Alpha-1,4 glucan phosphorylase (PYGL) in Rhizobium favelukesii [W6REE5]

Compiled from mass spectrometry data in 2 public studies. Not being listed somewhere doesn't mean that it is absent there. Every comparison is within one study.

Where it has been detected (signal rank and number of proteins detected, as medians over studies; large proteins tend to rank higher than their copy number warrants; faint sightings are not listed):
- cultured cells: rank 360 of 3300 (1 study)

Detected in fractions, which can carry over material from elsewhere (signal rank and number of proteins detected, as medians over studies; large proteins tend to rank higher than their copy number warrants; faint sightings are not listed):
- cultured cells, membranes: rank 38 of 2800 (1 study)
- cultured cells, cytosol: rank 290 of 1800 (1 study)